Title: SBT4.1 – Subtilisin-like protease SBT4.1 in Arabidopsis thaliana

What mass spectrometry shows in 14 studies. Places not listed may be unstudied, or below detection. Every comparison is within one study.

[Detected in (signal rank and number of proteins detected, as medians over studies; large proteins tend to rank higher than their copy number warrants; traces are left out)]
• leaf; #930 of 2600 (7 studies, 500 to 1500)
• whole plant; #2400 of 7300 (2 studies, 2100 to 2600)
• seedling; #3400 of 6100 (2 studies, 3000 to 3900)

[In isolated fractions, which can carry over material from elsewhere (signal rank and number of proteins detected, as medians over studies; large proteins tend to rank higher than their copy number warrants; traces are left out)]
• leaf, cell wall; #320 of 2300 (1 study)

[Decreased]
• combined high light and chilling stress (72 h) vs control conditions, in Col-0, in rosette leaves of Arabidopsis thaliana Col-0 plants: 1.8× (n=3)
• ciaf1-1 mutant vs wild type Col-0, in leaves of mature rosette of Arabidopsis thaliana: 1.3× (n=2)
• pNHP1 line vs wild type, in leaves of 28-day-old Arabidopsis thaliana plants: 2× (n=3)
• pNHP2 line vs wild type, in leaves of 28-day-old Arabidopsis thaliana plants: 2× (n=3)